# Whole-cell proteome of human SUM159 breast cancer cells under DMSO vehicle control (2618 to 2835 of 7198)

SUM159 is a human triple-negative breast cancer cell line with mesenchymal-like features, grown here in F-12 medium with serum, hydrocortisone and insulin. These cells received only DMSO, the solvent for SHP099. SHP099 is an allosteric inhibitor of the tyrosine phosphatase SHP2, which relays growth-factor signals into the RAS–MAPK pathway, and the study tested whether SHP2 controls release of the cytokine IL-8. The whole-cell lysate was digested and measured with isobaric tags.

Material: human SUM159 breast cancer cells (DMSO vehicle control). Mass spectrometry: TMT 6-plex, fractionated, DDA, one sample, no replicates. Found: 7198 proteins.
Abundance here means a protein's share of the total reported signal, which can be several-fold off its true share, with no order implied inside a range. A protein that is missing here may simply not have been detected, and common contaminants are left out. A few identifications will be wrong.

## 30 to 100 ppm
gene	protein id	description
AARSD1	Q9BTE6	Alanyl-tRNA editing protein Aarsd1
ABCB10	Q9NRK6	ATP-binding cassette sub-family B member 10, mitochondrial
ACADSB	P45954	Short/branched chain specific acyl-CoA dehydrogenase, mitochondrial
ACBD5	Q5T8D3	Acyl-CoA-binding domain-containing protein 5
ACSF3	Q4G176	Malonate--CoA ligase ACSF3, mitochondrial
ACSL5	Q9ULC5	Long-chain-fatty-acid--CoA ligase 5
ADGRF5	Q8IZF2	Adhesion G protein-coupled receptor F5
ADO	Q96SZ5	2-aminoethanethiol dioxygenase
AFG2B	Q9BVQ7	ATPase family gene 2 protein homolog B
AGPAT5	Q9NUQ2	1-acyl-sn-glycerol-3-phosphate acyltransferase epsilon
ALDH1A1	P00352	Aldehyde dehydrogenase 1A1
ALG2	Q9H553	Alpha-1,3/1,6-mannosyltransferase ALG2
AP3M1	Q9Y2T2	AP-3 complex subunit mu-1
ARAP1	Q96P48	Arf-GAP with Rho-GAP domain, ANK repeat and PH domain-containing protein 1
ARFGAP2	Q8N6H7	ADP-ribosylation factor GTPase-activating protein 2
ARMC1	Q9NVT9	Armadillo repeat-containing protein 1
ATF7IP	Q6VMQ6	Activating transcription factor 7-interacting protein 1
ATR	Q13535	Serine/threonine-protein kinase ATR
AURKA	A3KFJ0	Aurora kinase A
BAG5	Q9UL15	BAG family molecular chaperone regulator 5
BBX	Q8WY36	HMG box transcription factor BBX
BCL2L1	Q07817	Bcl-2-like protein 1
BPNT1	O95861	3'(2'),5'-bisphosphate nucleotidase 1
C17orf75	Q9HAS0	Protein Njmu-R1
CAMK2D	E9PF82	Calcium/calmodulin-dependent protein kinase type II subunit delta
CASP4	P49662	Caspase-4
CAVIN2	O95810	Caveolae-associated protein 2
CBX1	P83916	Chromobox protein homolog 1
CDC42BPA	Q5VT25	Serine/threonine-protein kinase MRCK alpha
CDCA2	Q69YH5	Cell division cycle-associated protein 2
CDK5	Q00535	Cyclin-dependent kinase 5
CERS2	Q96G23	Ceramide synthase 2
CGAS	Q8N884	Cyclic GMP-AMP synthase
CHD2	O14647	Chromodomain-helicase-DNA-binding protein 2
CHP1	Q99653	Calcineurin B homologous protein 1
CIZ1	F5H2X7	Cip1-interacting zinc finger protein
CKMT1A	P12532	Creatine kinase U-type, mitochondrial
CLPP	Q16740	ATP-dependent Clp protease proteolytic subunit, mitochondrial
CLPTM1	O96005	Putative lipid scramblase CLPTM1
COG7	P83436	Conserved oligomeric Golgi complex subunit 7
COL12A1	Q99715	Collagen alpha-1(XII) chain
COL6A1	P12109	Collagen alpha-1(VI) chain
COPS6	Q7L5N1	COP9 signalosome complex subunit 6
COX5B	P10606	Cytochrome c oxidase subunit 5B, mitochondrial
CPSF6	Q16630	Cleavage and polyadenylation specificity factor subunit 6
CRK	P46108	Adapter molecule crk
CSTF1	Q05048	Cleavage stimulation factor subunit 1
CTPS2	Q9NRF8	CTP synthase 2
CTSA	X6R8A1	Carboxypeptidase
CUTC	Q9NTM9	Copper homeostasis protein cutC homolog
CWF19L1	Q69YN2	CWF19-like protein 1
CZIB	Q9NWV4	CXXC motif containing zinc binding protein
DCTPP1	Q9H773	dCTP pyrophosphatase 1
DIAPH3	Q9NSV4	Protein diaphanous homolog 3
DNAJC1	Q96KC8	DnaJ homolog subfamily C member 1
DOCK5	Q9H7D0	Dedicator of cytokinesis protein 5
DRAP1	C9JCC6	Dr1-associated corepressor
EFL1	Q7Z2Z2	Elongation factor-like GTPase 1
EHMT1	Q9H9B1	Histone-lysine N-methyltransferase EHMT1
EIF4ENIF1	Q9NRA8	Eukaryotic translation initiation factor 4E transporter
EML3	B7WPE2	Echinoderm microtubule associated protein like 3, isoform CRA_e
ERAP1	Q9NZ08	Endoplasmic reticulum aminopeptidase 1
ERCC3	P19447	General transcription and DNA repair factor IIH helicase/translocase subunit XPB
EXOC5	O00471	Exocyst complex component 5
FDXR	P22570	NADPH:adrenodoxin oxidoreductase, mitochondrial
FHL3	Q13643	Four and a half LIM domains protein 3
FKBP9	O95302	Peptidyl-prolyl cis-trans isomerase FKBP9
FNTA	P49354	Protein farnesyltransferase/geranylgeranyltransferase type-1 subunit alpha
FYCO1	Q9BQS8	FYVE and coiled-coil domain-containing protein 1
GCC1	Q96CN9	GRIP and coiled-coil domain-containing protein 1
GCDH	Q92947	Glutaryl-CoA dehydrogenase, mitochondrial
GET4	Q7L5D6	Golgi to ER traffic protein 4 homolog
GFUS	Q13630	GDP-L-fucose synthase
GGA1	Q9UJY5	ADP-ribosylation factor-binding protein GGA1
GGH	Q92820	Gamma-glutamyl hydrolase
GOLIM4	O00461	Golgi integral membrane protein 4
GRWD1	Q9BQ67	Glutamate-rich WD repeat-containing protein 1
GTF2E2	P29084	Transcription initiation factor IIE subunit beta
GTF2H1	P32780	General transcription factor IIH subunit 1
GTF3C5	Q9Y5Q8	General transcription factor 3C polypeptide 5
GTSE1	Q9NYZ3	G2 and S phase-expressed protein 1
GUK1	B1ANG9	Guanylate kinase
HAT1	O14929	Histone acetyltransferase type B catalytic subunit
HEXA	H3BP20	Beta-hexosaminidase
HGS	O14964	Hepatocyte growth factor-regulated tyrosine kinase substrate
HINT1	P49773	Adenosine 5'-monophosphoramidase HINT1
HLTF	Q14527	Helicase-like transcription factor
HMGN2	P05204	Non-histone chromosomal protein HMG-17
HSBP1	O75506	Heat shock factor-binding protein 1
HTATIP2	Q9BUP3	Protein HTATIP2
IRF2BPL	Q9H1B7	Probable E3 ubiquitin-protein ligase IRF2BPL
ITCH	Q96J02	E3 ubiquitin-protein ligase Itchy homolog
KIF22	Q14807	Kinesin-like protein KIF22
LANCL2	Q9NS86	LanC-like protein 2
LEMD2	Q8NC56	LEM domain-containing protein 2
LSM6	P62312	U6 snRNA-associated Sm-like protein LSm6
LZIC	Q8WZA0	Protein LZIC
MAP4K4	O95819	Mitogen-activated protein kinase kinase kinase kinase 4
MAPKAPK2	P49137	MAP kinase-activated protein kinase 2
MED12	Q93074	Mediator of RNA polymerase II transcription subunit 12
MPZL1	O95297	Myelin protein zero-like protein 1
MRPL1	Q9BYD6	Large ribosomal subunit protein uL1m
MRPL38	Q96DV4	Large ribosomal subunit protein mL38
MRPL46	Q9H2W6	Large ribosomal subunit protein mL46
MRPS34	C9JJ19	28S ribosomal protein S34, mitochondrial
MRPS7	J3QLS3	28S ribosomal protein S7, mitochondrial
MTCL2	O94964	Microtubule cross-linking factor 2
MVD	P53602	Diphosphomevalonate decarboxylase
MYD88	A0A0A0MST0	Myeloid differentiation primary response protein MyD88
MYG1	Q9HB07	MYG1 exonuclease
MYO9A	B2RTY4	Unconventional myosin-IXa
NACA4P	Q9BZK3	Putative nascent polypeptide-associated complex subunit alpha-like protein
NCAPG2	Q86XI2	Condensin-2 complex subunit G2
NDUFB6	O95139	NADH dehydrogenase [ubiquinone] 1 beta subcomplex subunit 6
NDUFV3	P56181	NADH dehydrogenase [ubiquinone] flavoprotein 3, mitochondrial
NELFA	A0A0C4DFX9	Negative elongation factor A
NGDN	Q8NEJ9	Neuroguidin
NLE1	Q9NVX2	Notchless protein homolog 1
NOB1	Q9ULX3	RNA-binding protein NOB1
NOL7	Q9UMY1	U3 small nucleolar RNA-associated protein NOL7
NT5DC1	Q5TFE4	5'-nucleotidase domain-containing protein 1
NTMT1	Q9BV86	N-terminal Xaa-Pro-Lys N-methyltransferase 1
NUDCD3	Q8IVD9	NudC domain-containing protein 3
NUMB	P49757	Protein numb homolog
OBI1	Q5W0B1	ORC ubiquitin ligase 1
OSBPL3	Q9H4L5	Oxysterol-binding protein-related protein 3
OTUD6B	A0A087X0W9	OTU domain containing 6B, isoform CRA_b
PAIP1	Q9H074	Polyadenylate-binding protein-interacting protein 1
PAK1	Q13153	Serine/threonine-protein kinase PAK 1
PALS2	Q9NZW5	Protein PALS2
PARP2	Q9UGN5	Poly [ADP-ribose] polymerase 2
PCF11	O94913	Pre-mRNA cleavage complex 2 protein Pcf11
PGLS	O95336	6-phosphogluconolactonase
PGP	A6NDG6	Glycerol-3-phosphate phosphatase
PGRMC2	O15173	Membrane-associated progesterone receptor component 2
PIP4K2C	Q8TBX8	Phosphatidylinositol 5-phosphate 4-kinase type-2 gamma
PLPBP	O94903	Pyridoxal phosphate homeostasis protein
PMS1	P54277	PMS1 protein homolog 1
PNKP	Q96T60	Bifunctional polynucleotide phosphatase/kinase
PNPO	Q9NVS9	Pyridoxine-5'-phosphate oxidase
POLD3	Q15054	DNA polymerase delta subunit 3
POLE3	Q9NRF9	DNA polymerase epsilon subunit 3
POLR3C	Q9BUI4	DNA-directed RNA polymerase III subunit RPC3
POLRMT	O00411	DNA-directed RNA polymerase, mitochondrial
PPM1A	P35813	Protein phosphatase 1A
PPP1CB	P62140	Serine/threonine-protein phosphatase PP1-beta catalytic subunit
PPP1R2	P41236	Protein phosphatase inhibitor 2
PPP1R8	Q12972	Nuclear inhibitor of protein phosphatase 1
PPP2R5E	Q16537	Serine/threonine-protein phosphatase 2A 56 kDa regulatory subunit epsilon isoform
PPP4R3A	Q6IN85	Serine/threonine-protein phosphatase 4 regulatory subunit 3A
PSMB6	P28072	Proteasome subunit beta type-6
PSMB9	P28065	Proteasome subunit beta type-9
PSME3IP1	Q9GZU8	PSME3-interacting protein
PTBP3	O95758	Polypyrimidine tract-binding protein 3
RAB8A	P61006	Ras-related protein Rab-8A
RALA	P11233	Ras-related protein Ral-A
RCN2	Q14257	Reticulocalbin-2
RFTN1	Q14699	Raftlin
RIC8A	Q9NPQ8	Chaperone Ric-8A
RICTOR	Q6R327	Rapamycin-insensitive companion of mTOR
RINT1	Q6NUQ1	RAD50-interacting protein 1
RIPK1	Q13546	Receptor-interacting serine/threonine-protein kinase 1
RPL38	P63173	Large ribosomal subunit protein eL38
RPL7L1	Q6DKI1	Ribosomal protein uL30-like
RPS27	P42677	Small ribosomal subunit protein eS27
RWDD1	Q9H446	RWD domain-containing protein 1
SARM1	Q6SZW1	NAD(+) hydrolase SARM1
SCAMP3	O14828	Secretory carrier-associated membrane protein 3
SCARB2	Q14108	Lysosome membrane protein 2
SCML2	Q9UQR0	Sex comb on midleg-like protein 2
SETDB1	Q15047	Histone-lysine N-methyltransferase SETDB1
SGO2	Q562F6	Shugoshin 2
SLC12A4	Q9UP95	Solute carrier family 12 member 4
SLC12A7	A0A0G2JNW7	Solute carrier family 12 member 7
SLC39A7	Q92504	Zinc transporter SLC39A7
SLFN5	Q08AF3	Schlafen family member 5
SMARCD2	Q92925	SWI/SNF-related matrix-associated actin-dependent regulator of chromatin subfamily D member 2
SNAP23	O00161	Synaptosomal-associated protein 23
SNX8	Q9Y5X2	Sorting nexin-8
SOAT1	P35610	Sterol O-acyltransferase 1
SPG7	Q9UQ90	Mitochondrial inner membrane m-AAA protease component paraplegin
SSR3	Q9UNL2	Translocon-associated protein subunit gamma
STK38	Q15208	Serine/threonine-protein kinase 38
STK4	Q13043	Serine/threonine-protein kinase 4
SUZ12	Q15022	Polycomb protein SUZ12
TAF2	Q6P1X5	Transcription initiation factor TFIID subunit 2
TASOR	Q9UK61	Protein TASOR
TBC1D13	Q9NVG8	TBC1 domain family member 13
TCAF1	Q9Y4C2	TRPM8 channel-associated factor 1
TMCO1	Q9UM00	Calcium load-activated calcium channel
TMEM165	Q9HC07	Putative divalent cation/proton antiporter TMEM165
TMEM209	Q96SK2	Transmembrane protein 209
TNFAIP2	Q03169	Tumor necrosis factor alpha-induced protein 2
TOM1	O60784	Target of Myb1 membrane trafficking protein
TOPBP1	Q92547	DNA topoisomerase 2-binding protein 1
TOR1A	O14656	Torsin-1A
TRIM21	P19474	E3 ubiquitin-protein ligase TRIM21
TRIP6	Q15654	Thyroid receptor-interacting protein 6
TTC4	O95801	Tetratricopeptide repeat protein 4
TXNDC17	Q9BRA2	Thioredoxin domain-containing protein 17
TYMS	P04818	Thymidylate synthase
UBE2C	O00762	Ubiquitin-conjugating enzyme E2 C
UBE2Z	Q9H832	Ubiquitin-conjugating enzyme E2 Z
UBE3C	Q15386	Ubiquitin-protein ligase E3C
UBXN1	Q04323	UBX domain-containing protein 1
UPF2	Q9HAU5	Regulator of nonsense transcripts 2
UTP3	Q9NQZ2	Something about silencing protein 10
VAV2	P52735	Guanine nucleotide exchange factor VAV2
VPS13A	Q96RL7	Intermembrane lipid transfer protein VPS13A
VPS16	Q9H269	Vacuolar protein sorting-associated protein 16 homolog
WASL	O00401	Actin nucleation-promoting factor WASL
WDR11	Q9BZH6	WD repeat-containing protein 11
WDR18	Q9BV38	WD repeat-containing protein 18
WDR44	Q5JSH3	WD repeat-containing protein 44
WDR48	Q8TAF3	WD repeat-containing protein 48
WTAP	Q15007	Pre-mRNA-splicing regulator WTAP
XRCC4	Q13426	DNA repair protein XRCC4
XRN1	Q8IZH2	5'-3' exoribonuclease 1